# Homo sapiens NCOA3 – Nuclear receptor coactivator 3 [Q9Y6Q9]

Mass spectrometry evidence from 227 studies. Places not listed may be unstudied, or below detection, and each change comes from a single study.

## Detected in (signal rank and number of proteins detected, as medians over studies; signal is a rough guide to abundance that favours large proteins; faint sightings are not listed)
sputum  no. 400 of 2600 (1 study)
NCI-H2030 cells  no. 730 of 6200 (1 study)
JJN-3 cells  no. 1500 of 8400 (1 study)
NCI-H929 cells  no. 1500 of 8500 (1 study)
A2780 cells  no. 1600 of 7300 (1 study)
D283 Med cells  no. 1900 of 9600 (1 study)
lentoid bodies  no. 1900 of 8700 (1 study)
OCI-Ly1 cells  no. 2000 of 7900 (1 study)
cultured breast cell line  no. 1900 of 6900 (1 study)
LP-1 cells  no. 2100 of 8100 (1 study)
SK-BR-3 cells  no. 1800 of 4500 (2 studies, 1500 to 2100)
Caco-2 cells  no. 2300 of 6800 (3 studies, 2100 to 4700)
HaCaT cells (Homo sapiens with Human alphaherpesvirus 1)  no. 2200 of 5800 (1 study)
A549 cells (Homo sapiens with Simian adenovirus Y25 with Severe acute respiratory syndrome coronavirus 2)  no. 2400 of 6400 (1 study)
RC-K8 cells  no. 2800 of 7800 (1 study)
OPM-2 cells  no. 2800 of 8100 (1 study)
MCF7 and T47D cells  no. 2800 of 7400 (1 study)
Hs 578T cells  no. 2400 of 5500 (1 study)
MDA-MB-468 cells  no. 3500 of 11000 (1 study)
KBM-7 cells  no. 2900 of 7500 (1 study)
K029A cells  no. 2700 of 6600 (1 study)
monocyte-derived mature dendritic cells (Homo sapiens with Human alphaherpesvirus 2)  no. 2100 of 3900 (1 study)
1321N1 cells  no. 3600 of 11000 (1 study)
mature monocyte-derived dendritic cells  no. 2200 of 3800 (1 study)
mammary epithelial and breast cancer cell lines  no. 2400 of 4300 (1 study)
mature monocyte-derived dendritic cells (Homo sapiens with human herpesvirus 1)  no. 2200 of 3800 (1 study)
HMy2.C1R cells  no. 3200 of 7700 (1 study)
MCF-7 cells  no. 3100 of 6500 (18 studies, middle half 2200 to 3500)
iPSC-derived retinal pigment epithelium  no. 3300 of 7600 (1 study)
THP-1 macrophages  no. 3200 of 7100 (1 study)
HCCLM3 cells  no. 3000 of 5800 (1 study)
monocyte-derived mature dendritic cells (Homo sapiens with Human alphaherpesvirus 1)  no. 2400 of 3900 (1 study)
Ramos cells  no. 3200 of 6700 (2 studies, 2500 to 4000)
fibroblasts  no. 3400 of 7300 (1 study)
fibroblasts (Homo sapiens with Murine respirovirus)  no. 3400 of 7300 (1 study)
monocyte-derived mature dendritic cells  no. 2500 of 3900 (1 study)
HFFF2 cells (Homo sapiens with Human betaherpesvirus 5)  no. 3400 of 6800 (1 study)
LM3 cells  no. 3000 of 5300 (1 study)
mature monocyte-derived dendritic cells (Homo sapiens with human herpesvirus 2)  no. 2500 of 3800 (1 study)
U937 cells  no. 3500 of 7300 (1 study)
THP-1 cells  no. 2700 of 4400 (3 studies, 560 to 4600)
iPSC-derived macrophages  no. 4000 of 9100 (1 study)
MD55A3 cells  no. 3600 of 7700 (1 study)
BT-20 cells  no. 3800 of 8100 (1 study)
PC-3 cells  no. 3600 of 7600 (3 studies, 2900 to 5100)
THP-1 macrophages (Homo sapiens with Vaccinia virus)  no. 3600 of 7200 (1 study)
NALM-6 cells  no. 3800 of 8100 (1 study)
A549 cells  no. 3800 of 7300 (13 studies, middle half 2800 to 4500)
MM.1S cells  no. 3700 of 7000 (3 studies, 3200 to 3800)
T47D cells  no. 3100 of 4800 (1 study)
LPS141 cells  no. 3700 of 6600 (1 study)
BT-474 cells  no. 3500 of 5800 (4 studies, 2900 to 5800)
RKO cells  no. 3900 of 7300 (3 studies, 3300 to 4800)
A549-ACE2 cells (Homo sapiens with Severe acute respiratory syndrome coronavirus 2)  no. 3700 of 6300 (1 study)
HEK293T cells  no. 4100 of 7800 (6 studies, 3200 to 6000)
OECM-1 cells  no. 3800 of 6700 (1 study)
ovarian clear cell carcinoma cells  no. 3700 of 6100 (1 study)
foreskin fibroblasts  no. 4400 of 8800 (1 study)
induced pluripotent stem cells  no. 4100 of 7500 (2 studies, 3400 to 4800)
mesenchymal stem cells  no. 3900 of 6900 (2 studies, 3500 to 4300)
HPAC cells  no. 3700 of 6100 (1 study)
SW620 cells  no. 4200 of 7900 (1 study)
fibroblasts (Homo sapiens with Human betaherpesvirus 5)  no. 3900 of 6900 (1 study)
T-ALL cells  no. 4100 of 7500 (1 study)
A549-ACE2 cells  no. 3800 of 6300 (1 study)
SUM159PT cells  no. 4000 of 6800 (2 studies, 3900 to 4000)
SK-MEL-28 cells  no. 5000 of 11000 (1 study)
MCF10A cells  no. 4100 of 7300 (4 studies, 3100 to 5800)
Panc 10.05 cells  no. 3600 of 5500 (1 study)
AsPC-1 cells  no. 4000 of 6700 (1 study)
trophectoderm-like cells  no. 4500 of 8600 (1 study)
K562 cells  no. 4300 of 7700 (5 studies, 2400 to 4900)
AMO-1 cells  no. 3600 of 5300 (1 study)
MDA-MB-231 cells  no. 4300 of 7700 (7 studies, 1700 to 6300)
BT-549 cells  no. 3900 of 6100 (2 studies, 3000 to 4800)
dermal fibroblasts  no. 3800 of 5900 (1 study)
HFFF-TERT fibroblasts (Homo sapiens with human cytomegalovirus)  no. 4300 of 7300 (1 study)
LNCaP cells  no. 3700 of 5600 (2 studies, 1600 to 5900)
Calu-3 cells (Homo sapiens with Severe acute respiratory syndrome coronavirus 2)  no. 4300 of 7400 (1 study)
A375 cells  no. 4400 of 7600 (2 studies)
A549-hACE2 cells (Homo sapiens with Severe acute respiratory syndrome coronavirus 2)  no. 4100 of 6700 (1 study)
A549-hACE2 cells  no. 4200 of 6700 (1 study)
lymphoma cell lines  no. 4900 of 9100 (1 study)
HUVEC-CS cells  no. 4000 of 5900 (1 study)
HFFF-TERT fibroblasts (Homo sapiens with Human betaherpesvirus 5)  no. 4500 of 7800 (1 study)
Jurkat cells  no. 4600 of 7700 (3 studies, 2100 to 5200)
iPSC-derived microglia  no. 4200 of 6500 (1 study)
HT-1080 cells  no. 4800 of 8500 (2 studies, 4300 to 5400)
hESC-derived organoids  no. 4400 of 7200 (1 study)
HCT116 cells  no. 4600 of 7800 (9 studies, middle half 4500 to 4800)
soleus muscle  no. 4000 of 5800 (1 study)
PSN1 cells  no. 5000 of 8900 (1 study)
HFFF2 cells  no. 4300 of 6700 (1 study)
SW1990 cells  no. 4400 of 7000 (1 study)
melanoma cells  no. 4600 of 7400 (1 study)
HMC3 cells  no. 4800 of 8100 (2 studies, 4200 to 5400)
HepG2 cells  no. 4800 of 8200 (6 studies, 3400 to 6000)
MIA PaCa-2 cells  no. 4200 of 6100 (1 study)
HEK293 Flp-In cells  no. 4900 of 8400 (1 study)
KYSE-270 cells  no. 4900 of 8300 (1 study)
OVCAR-8 cells  no. 4400 of 6600 (1 study)
U2OS cells  no. 5000 of 8700 (3 studies, 5000 to 7000)
HaCaT cells  no. 5000 of 8400 (3 studies, 2200 to 5900)
Caco-2 cells (Homo sapiens with Severe acute respiratory syndrome coronavirus 2)  no. 4700 of 7400 (1 study)
NCI-H1568 cells  no. 4600 of 7200 (1 study)
cancer cell lines  no. 4700 of 7300 (1 study)
Huh7 cells  no. 5500 of 9800 (3 studies, 2700 to 6400)
aortic endothelial cells  no. 5200 of 8600 (1 study)
WM239A cells  no. 4700 of 7200 (1 study)
1BR3-hTERT cells  no. 4800 of 7400 (1 study)
A549 cells (Homo sapiens with Influenza A virus)  no. 5300 of 8800 (2 studies, 4200 to 6300)
SW480 cells  no. 5200 of 8500 (2 studies, 4200 to 6200)
Flp-In 293 cells  no. 4900 of 7700 (1 study)
embryonic stem cells  no. 5500 of 9200 (2 studies, 4900 to 6100)
Flp-In T-REx 293 cells  no. 5200 of 8300 (1 study)
LM2 cells  no. 4900 of 7400 (1 study)
brain endothelial cells  no. 5300 of 8500 (1 study)
CD4+ T cells  no. 5100 of 7700 (2 studies, 4900 to 5300)
lung endothelial cells  no. 5300 of 8500 (1 study)
cultured cancer cells  no. 5300 of 8300 (1 study)
PANC-1 cells  no. 5300 of 8200 (2 studies, 4900 to 5600)
Calu-3 cells  no. 5000 of 7400 (1 study)
SU.86.86 cells  no. 5200 of 7900 (1 study)
kidney endothelial cells  no. 5400 of 8500 (1 study)
iPSC-derived neuronal cells  no. 5100 of 7600 (1 study)
HEK293 cells  no. 5700 of 9200 (3 studies, 4900 to 6300)
A431 cells  no. 5300 of 8000 (2 studies, 5200 to 5300)
SEM cells  no. 5400 of 8100 (1 study)
BLM cells  no. 5200 of 7700 (1 study)
liver endothelial cells  no. 5500 of 8400 (1 study)
HUVEC  no. 5500 of 8500 (1 study)
U-87 MG cells  no. 5300 of 7900 (2 studies, 4800 to 5800)
HAP1 cells  no. 5400 of 7900 (2 studies, 5000 to 5800)
NCI-H1975 cells  no. 5400 of 7900 (1 study)
cardiac endothelial cells  no. 5600 of 8400 (1 study)
DLD-1 cells  no. 6000 of 9300 (2 studies, 5800 to 6300)
Mast97 cells  no. 5900 of 8700 (1 study)
HT-29 cells  no. 6000 of 9100 (3 studies, 4300 to 6300)
MAST109 cells  no. 6000 of 8700 (1 study)
embryoid bodies  no. 6300 of 9500 (1 study)
COR-L24 cells  no. 5900 of 8500 (1 study)
LS180 cells  no. 6800 of 11000 (1 study)
NCI-H660 cells  no. 6300 of 9500 (1 study)
prostate cancer cells  no. 6700 of 9600 (1 study)
Merkel cell carcinoma xenograft tumor (Homo sapiens with Mus musculus)  no. 7400 of 11000 (1 study)

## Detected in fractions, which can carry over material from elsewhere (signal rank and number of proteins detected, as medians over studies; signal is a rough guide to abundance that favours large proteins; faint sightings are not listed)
PANC-1 cells, cell surface  no. 370 of 1400 (1 study)
MIA PaCa-2 cells, cell surface  no. 400 of 1300 (1 study)

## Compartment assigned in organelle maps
nucleus  U2OS cells, NCI-H1568 cells, NCI-H1975 cells, NCI-H2009 cells, NCI-H727 cells, HEK293 cells
nucleosol  HCC827 cells, MCF7 cells, NCI-H322 cells

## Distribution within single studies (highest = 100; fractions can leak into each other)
MCF7 cells 100, LCC2 cells 87, SK-BR-3 cells 64, HCC1954 cells 62, down to HCC1569 cells 38
MCF7 cells 100, BT-20 cells 59, HCC1419 cells 48, SUM149PT cells 47, down to MDA-MB-157 cells 38
KOPN-8 cells 100, COG-LL-356h cells 83, Kasumi-10 cells 79, MHH-CALL-4 cells 78, down to LC4-1 cells 38
CAL-33 cells 100, HEK293T cells 41, Jurkat cells 38, SK-N-AS cells 35
MCF7 cells 100, NCI-H2030 cells 53, A431 cells 48, K562 cells 46, down to Jurkat cells 25

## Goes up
embryoid body differentiation vs undifferentiated stem cells [embryoid bodies differentiated from human HS980 embryonic stem cells vs human HS980 embryonic stem cells]: 1.5× (n=3)
doxycycline-induced EWSR1-ERG knockdown vs untreated [human EW-3 Ewing sarcoma cells with doxycycline-inducible EWSR1-ERG shRNA]: 1.5× (n=3)
chronic heat stress 39 °C for 4 days vs 37 °C, wild type [human HEK293T cells]: 1.8× (n=3)
MG132 (from 2 h after infection) vs no MG132, in vaccinia virus infection at 12 h [human HFFF-TERT fibroblasts]: 1.4× (n=3)
FGF2 (24 h) vs control [human MCF-7 breast cancer cells]: 1.6× (n=3)
compound T (48 h) vs DMSO [human PC3 cells]: 1.6× (n=3)
10 µM TBBPA vs DMSO (8 days) [in vitro differentiated human SGBS adipocytes]: 1.7× (n=4)

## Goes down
22Rv1 prostate cancer cells vs benign RWPE-1 cells, both in MEM [human 22Rv1 prostate cancer cells vs human RWPE-1 benign prostate epithelial cells]: 1.8× (n=3)
CR-1-31-B (10 nM, 36 h) vs DMSO [BRAF-inhibitor-resistant human A375R melanoma cells selected with PLX4032]: 1.6× (n=4)
DZNep vs vehicle, mock-infected [human A549-ACE2 cells]: 1.7× (n=4)
cortical organoids (IDMA medium) vs undifferentiated iPSCs [10-week cortical organoids differentiated from human induced pluripotent stem cells vs human induced pluripotent stem cells (UCLiOO017-A-1 line)]: quantified only in iPSC (n=3)
YRDC knockdown vs control knockdown, both in high threonine medium [human GSC456 glioblastoma stem cells]: 1.5× (n=4)
doxycycline-induced SPG7 E409Q vs uninduced (DMSO) [human HEK cells with inducible His-tagged SPG7]: 1.7× (n=5)
NDUFAF1 knockout vs wild type [human HEK293T cells]: 2.1× (n=3)
cysteine-free medium vs complete medium (24 h) [human HEK293T cells]: 1.6× (n=4)
narciclasine (24 h) vs DMSO [human HMC3 microglial cells]: 2.5× (n=3)
Torin2 (24 h) vs DMSO [human HMC3 microglial cells]: 2.3× (n=3)
ATG12 knockout vs wild type [day-12 induced neurons derived from human H9 embryonic stem cells]: 1.6× (n=3)
day 21 of differentiation vs day 0 iPSCs [human Ff-I01 iPSCs differentiated into hepatocyte-like cells in 2D culture]: 1.7× (n=3)
imatinib-resistant ImR vs parental K562, both drug-free [human K562 chronic myeloid leukemia cells and their imatinib-resistant derivative ImR]: 1.6× (n=4)
hypoxia (1% O2, 48 h) vs normoxia at day 20 [iPSC-derived kidney organoids at day 20 of differentiation]: 2× (n=4)
differentiation day 2 (48 h) vs proliferating myoblasts (day -1) [immortalized human KM155C25 skeletal muscle satellite cells]: 1.3× (n=3)
differentiation day 3 (72 h) vs proliferating myoblasts (day -1) [immortalized human KM155C25 skeletal muscle satellite cells]: 1.6× (n=3)
differentiation day 4 (96 h) vs proliferating myoblasts (day -1) [immortalized human KM155C25 skeletal muscle satellite cells]: 1.5× (n=3)
LNCaP prostate cancer cells vs benign RWPE-1 cells, both in MEM [human LNCaP prostate cancer cells vs human RWPE-1 benign prostate epithelial cells]: 2.2× (n=3)
E14 (1 µM, 18 h) vs DMSO [human MM.1S multiple myeloma cells]: 1.7× (n=4)
ALKAL2 with lorlatinib vs ALKAL2 alone, 24 h [human NB1 neuroblastoma cells]: 1.3× (n=2)
5 uM brequinar (24 h) vs DMSO [human PaTu-8988T pancreatic cancer cells]: 1.8× (n=3)
PC3 prostate cancer cells vs benign RWPE-1 cells, both in MEM [human PC3 prostate cancer cells vs human RWPE-1 benign prostate epithelial cells]: 1.6× (n=3)
day 8 vs day 0 of neuronal induction, 2D culture [human ReNcell neural stem cells differentiated into neurons]: 1.5× (n=2)
day 18 vs day 0 of neuronal induction, 2D culture [human ReNcell neural stem cells differentiated into neurons]: 1.8× (n=2)
day 3 vs day 0 of neuronal induction, 3D culture [human ReNcell neural stem cells differentiated into neurons]: 1.5× (n=2)
day 8 vs day 0 of neuronal induction, 3D culture [human ReNcell neural stem cells differentiated into neurons]: 1.8× (n=2)
day 18 vs day 0 of neuronal induction, 3D culture [human ReNcell neural stem cells differentiated into neurons]: 2.8× (n=2)
KSFM vs MEM culture medium in RWPE-1 cells [human RWPE-1 benign prostate epithelial cells]: 1.5× (n=3)
rosiglitazone vs DMSO (8 days) [in vitro differentiated human SGBS adipocytes]: 1.5× (n=3)
10 µM TBBPS vs DMSO (8 days) [in vitro differentiated human SGBS adipocytes]: 2× (n=4)
10 µM TCBPS vs DMSO (8 days) [in vitro differentiated human SGBS adipocytes]: 2× (n=4)
differentiation for 10 days vs undifferentiated, wild type [human SH-SY5Y neuroblastoma cells]: 2.5× (n=3)
MVA infection (12 h) vs mock-infected (12 h) [PMA-differentiated human THP-1 macrophages]: 1.3× (n=2)

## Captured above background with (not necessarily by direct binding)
N-terminal miniTurbo-SOX10 pull-down vs NLS-miniTurbo control [streptavidin pull-downs of biotinylated proteins from human A375 melanoma cells expressing miniTurbo-tagged SOX10 vs streptavidin pull-downs of biotinylated proteins from human A375 melanoma cells expressing nuclear-localized miniTurbo]: quantified only in mT-SOX10 (n=3)
BRD9-TurboID vs mCherry-TurboID control [streptavidin pull-downs of biotinylated proteins from human A549 cells expressing BRD9-TurboID vs streptavidin pull-downs of biotinylated proteins from human A549 cells expressing mCherry-TurboID]: 17× (n=3)
MYC-BioID2-WWTR1 (TAZ) pull-down vs empty MYC-BioID2 pull-down [streptavidin pull-downs from primary human cardiac fibroblasts expressing BioID2 constructs]: quantified only in TAZ bait (n=2)
BirA*-GR pull-down vs BirA* alone, both with dexamethasone [BioID streptavidin pull-downs of BirA*-GR from human Flp-In T-REx 293 cells vs streptavidin pull-downs of BirA* control from human Flp-In T-REx 293 cells]: quantified only in GR Dex (n=2)
EYA4-APEX vs cytosolic APEX [APEX proximity-labelling streptavidin pull-downs from human HEK293 cells expressing mu-opioid receptor]: 4.7× (n=3)
N-terminal BirA-PAX3-FOXO1 proximity labelling vs BirA alone [streptavidin pull-downs of biotinylated proteins from human HEK293T cells]: 30× (n=4)
C-terminal BirA-PAX3-FOXO1 proximity labelling vs BirA alone [streptavidin pull-downs of biotinylated proteins from human HEK293T cells]: 86× (n=4)
BioID-Myc-EYA4 pull-down vs BioID-Myc alone [streptavidin pull-downs of biotinylated proteins from human HEK293T cells expressing BioID-Myc constructs]: 15× (n=4)
NRF2 E79Q miniTurbo pull-down vs NLS-miniTurbo control [streptavidin pull-downs of biotinylated proteins from human HEK293T cells expressing miniTurbo fusions]: quantified only in NRF2 E79Q (n=3)
MAFG miniTurbo pull-down (DMSO) vs NLS-miniTurbo control [streptavidin pull-downs of biotinylated proteins from human HEK293T cells expressing miniTurbo fusions]: 17× (n=2)
ZNF746 miniTurbo pull-down (DMSO) vs NLS-miniTurbo control [streptavidin pull-downs of biotinylated proteins from human HEK293T cells expressing miniTurbo fusions]: quantified only in ZNF746 DMSO (n=3)
NUDT5 Y74F-3xFlag pull-down vs untagged control pull-down [anti-FLAG pull-downs from human HEK293T cells]: 2.4× (n=3, technical repeats)
MYB ChIP vs IgG ChIP, both dTAG-treated [ChIP pull-downs of crosslinked chromatin from human Jurkat cells]: quantified only in dTAG MYB (n=4)
ERalpha ChIP vs IgG control [anti-ERalpha chromatin immunoprecipitates from human MCF-7 cells vs anti-IgG chromatin immunoprecipitates from human MCF-7 cells]: 2.6× (n=3)
MAF long isoform-BioID2-HA pull-down vs myc-BioID2 alone [streptavidin pull-downs of biotinylated proteins from human MCF7 cells]: 18× (n=2)
MAF short isoform-BioID2-HA pull-down vs myc-BioID2 alone [streptavidin pull-downs of biotinylated proteins from human MCF7 cells]: 12× (n=2)
myc-BioID2-MAF long isoform pull-down vs myc-BioID2 alone [streptavidin pull-downs of biotinylated proteins from human MCF7 cells]: 32× (n=2)
myc-BioID2-MAF short isoform pull-down vs myc-BioID2 alone [streptavidin pull-downs of biotinylated proteins from human MCF7 cells]: 20× (n=2)
ERα-Flag BAR without doxycycline vs with doxycycline (ERα-Flag silenced) [anti-Flag BAR pull-downs from human MCF7-Tet-Off cells with inducible ERα-Flag]: 2.6× (n=3)
TRIM24 pull-down vs IgG [RIME pull-downs from human MCF-7 cells]: quantified only in MCF-7 TRIM24 (n=4)
ERα pull-down vs IgG, both DMSO-treated [RIME pull-downs from human MCF-7 cells]: quantified only in ER DMSO (n=4)
ERα pull-down vs IgG, both dTRIM24-treated [RIME pull-downs from human MCF-7 cells]: quantified only in ER dTRIM24 (n=4)
anti-ER pull-down vs rabbit IgG, both DMSO-treated [RIME pull-downs from human MCF7 cells]: quantified only in ER DMSO (n=4)
anti-ER pull-down vs rabbit IgG, both Nutlin-treated [RIME pull-downs from human MCF7 cells]: quantified only in ER Nutlin (n=4)
C/EBPα p42-BirA vs BirA alone [neutravidin pull-downs of biotinylated proteins from human NB4 cells expressing BirA ligase]: 41× (n=8)
C/EBPα p30-BirA vs BirA alone [neutravidin pull-downs of biotinylated proteins from human NB4 cells expressing BirA ligase]: 12× (n=4)
myc-BirA*-TLE1 proximity labelling vs myc-BirA* alone [streptavidin pull-downs from human U2OS cells expressing myc-BirA* constructs]: quantified only in TLE1 bait (n=2)
myc-BirA*-TLE3 proximity labelling vs myc-BirA* alone [streptavidin pull-downs from human U2OS cells expressing myc-BirA* constructs]: quantified only in TLE3 bait (n=2)
AR pull-down vs normal rabbit serum control pull-down, both with DHT for 2 h [RIME chromatin pull-downs from human VCaP cells]: quantified only in AR DMSO DHT (n=3)

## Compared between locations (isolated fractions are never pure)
nuclear fraction vs cytoplasmic fraction [Homo sapiens HEK293F cells]: quantified only in nucleus input (n=4)

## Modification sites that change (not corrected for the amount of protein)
K35 acetylation (Q9Y6Q9): KANSL2 knockout vs wild type [human JJN3 multiple myeloma cells]: 1.6× higher (n=4)
K596 acetylation (Q9Y6Q9): MS-275 (3 µM, 6 h) vs untreated [human HAP1 cells]: 1.4× lower (n=3)
K620 acetylation (Q9Y6Q9): KANSL2 knockout vs wild type [human JJN3 multiple myeloma cells]: 1.8× higher (n=4)
K687 acetylation (Q9Y6Q9): KANSL2 knockout vs wild type [human JJN3 multiple myeloma cells]: 1.8× higher (n=4)
K700 acetylation (Q9Y6Q9): KANSL2 knockout vs wild type [human JJN3 multiple myeloma cells]: 1.5× higher (n=4)
K708 acetylation (Q9Y6Q9): KANSL2 knockout vs wild type [human JJN3 multiple myeloma cells]: 1.6× higher (n=4)
S1033 phosphorylation (Q9Y6Q9): 10% serum (10 min) vs untreated [human BT-474 cells]: 6.7× higher (n=4)
S1033 phosphorylation (Q9Y6Q9): 10% serum (10 min) vs untreated [human cardiac myocytes (HCM) in culture]: 6.9× higher (n=4)
S1033 phosphorylation (Q9Y6Q9): 10% serum (10 min) vs untreated [human DLD-1 cells]: 3.9× higher (n=4)
S1033 phosphorylation (Q9Y6Q9): DYRK1B-SFB overexpression (doxycycline, 36 h) vs DYRK1B control line [human RPE1 epithelial cells]: 1.4× lower (n=2)
S1033 phosphorylation (Q9Y6Q9): SCF (8 min) vs untreated [human skin-derived mast cells cultured from skin]: quantified only in SCF 8 min (n=3)
S1033 phosphorylation (Q9Y6Q9): SCF (8 min) vs untreated [human skin-derived mast cells cultured from foreskin tissue]: quantified only in SCF 8 min (n=3)
S1330 phosphorylation (Q9Y6Q9): vvDD-IL2 vaccinia virus infection vs mock [human PANC-1 pancreatic carcinoma cells]: 1.8× lower (n=4)
S551 phosphorylation (Q9Y6Q9): MRTX1257 (24 h) vs DMSO [human NCI-H358 lung cancer cells]: 1.3× higher (n=4)
S551 phosphorylation (Q9Y6Q9): DYRK1A(WT)-SFB overexpression vs parental [human RPE-1 retinal pigment epithelial cells]: 1.6× lower (n=4)
S551 phosphorylation (Q9Y6Q9): 1 day vs 0 min of differentiation [human pluripotent stem cells differentiating into cerebral organoids]: 1.4× higher (n=4)
S551 phosphorylation (Q9Y6Q9): 4 days vs 0 min of differentiation [human pluripotent stem cells differentiating into cerebral organoids]: 1.4× higher (n=4)
S636 phosphorylation (Q9Y6Q9): HBSS starvation (1 h) vs fed DMEM [human A549 cells]: 3.3× higher (n=6)
S636 phosphorylation (Q9Y6Q9): cisplatin for 24 h vs untreated, V5 control cells [human OVCAR5 ovarian cancer cells]: 3.8× higher (n=4)
S636 phosphorylation (Q9Y6Q9): cisplatin for 24 h vs untreated, V5-CT45 cells [human OVCAR5 ovarian cancer cells]: 3.6× higher (n=4)
S640 phosphorylation (Q9Y6Q9): cisplatin for 24 h vs untreated, V5-CT45 cells [human OVCAR5 ovarian cancer cells]: 2.8× higher (n=4)
S694 phosphorylation (Q9Y6Q9): 30 min anti-IgM stimulation vs unstimulated, both with DMSO solvent [human BL-2 Burkitt lymphoma cells]: 1.8× lower (n=2)
S694 phosphorylation (Q9Y6Q9): vvDD-IL2 vaccinia virus infection vs mock [human PANC-1 pancreatic carcinoma cells]: 1.5× lower (n=4)
S694 phosphorylation (Q9Y6Q9): SCF (8 min) vs untreated [human skin-derived mast cells cultured from skin]: 1.7× higher (n=3)
S694 phosphorylation (Q9Y6Q9): SCF (30 min) vs untreated [human skin-derived mast cells cultured from skin]: 1.8× higher (n=3)
S694 phosphorylation (Q9Y6Q9): SCF (8 min) vs untreated [human skin-derived mast cells cultured from foreskin tissue]: 1.7× higher (n=3)
S694 phosphorylation (Q9Y6Q9): SCF (30 min) vs untreated [human skin-derived mast cells cultured from foreskin tissue]: 1.8× higher (n=3)
S694 phosphorylation (Q9Y6Q9): 4 days vs 0 min of differentiation [human pluripotent stem cells differentiating into cerebral organoids]: 1.4× higher (n=4)
S728 phosphorylation (Q9Y6Q9): CT45 siRNA vs control siRNA, carboplatin [human 59M ovarian cancer cells]: 1.8× lower (n=4)
S728 phosphorylation (Q9Y6Q9): okadaic acid vs untreated [human retinal pigment epithelial cells]: 1.4× lower (n=3)
S728 phosphorylation (Q9Y6Q9): 8 days vs 0 min of differentiation [human pluripotent stem cells differentiating into cerebral organoids]: 1.3× lower (n=4)
S778 phosphorylation (Q9Y6Q9): cisplatin for 24 h vs untreated, V5-CT45 cells [human OVCAR5 ovarian cancer cells]: quantified only in CT45 cisplatin 24h (n=4)
S857 phosphorylation (Q9Y6Q9): MRTX1257 (72 h) vs DMSO [human NCI-H358 lung cancer cells]: 1.6× lower (n=4)
S857 phosphorylation (Q9Y6Q9): 10% serum (10 min) vs untreated [human HaCaT cells]: 1.7× higher (n=4)
S857 phosphorylation (Q9Y6Q9): Salmonella infection (30 min) vs uninfected [human HCT116 cells]: 1.8× higher (n=3)
S857 phosphorylation (Q9Y6Q9): FGF4 (1 h) vs untreated [human MCF-7 breast cancer cells]: 1.9× higher (n=3)
S857 phosphorylation (Q9Y6Q9): z-VAD-FMK added to carfilzomib vs carfilzomib alone [human MM.1S multiple myeloma cells]: 1.7× higher (n=3)
S857 phosphorylation (Q9Y6Q9): semaglutide (100 nM) vs buffer with 10 mM glucose [human pancreatic islets from an organ donor]: 2.6× lower (n=4)
S857 phosphorylation (Q9Y6Q9): okadaic acid vs untreated [human retinal pigment epithelial cells]: 1.3× lower (n=3)
S857 phosphorylation (Q9Y6Q9): DYRK1B-SFB overexpression (doxycycline, 36 h) vs DYRK1B control line [human RPE1 epithelial cells]: 1.5× higher (n=2)
S857 phosphorylation (Q9Y6Q9): 4 days vs 0 min of differentiation [human pluripotent stem cells differentiating into cerebral organoids]: 1.4× higher (n=4)
S860 phosphorylation (Q9Y6Q9): 30 min anti-IgM stimulation vs unstimulated, both with DMSO solvent [human BL-2 Burkitt lymphoma cells]: 1.4× lower (n=2)
S860 phosphorylation (Q9Y6Q9): MRTX1257 (72 h) vs DMSO [human NCI-H358 lung cancer cells]: 1.5× lower (n=4)
S866 phosphorylation (Q9Y6Q9): DYRK1B-SFB overexpression (doxycycline, 36 h) vs DYRK1B control line [human RPE1 epithelial cells]: 2.6× higher (n=2)